## Guanidine

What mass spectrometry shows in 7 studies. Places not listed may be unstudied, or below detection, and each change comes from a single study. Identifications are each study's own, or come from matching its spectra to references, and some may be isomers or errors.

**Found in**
  multiple myeloma cells (Homo sapiens) [1 study]
  glioblastoma cells (Homo sapiens) [1 study]
  cerebral cortex (Mus musculus) [1 study]
  tumor-associated myeloid cells (Mus musculus) [1 study]
  bone marrow-derived macrophages (Mus musculus) [1 study]
  microglia (Mus musculus) [1 study]
  T cells (Mus musculus) [1 study]

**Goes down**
  IL-4 (20 ng/ml, 16 h) vs untreated, in wild-type, in bone marrow-derived macrophages from C57BL/6J mice: 3.6-fold (n=4)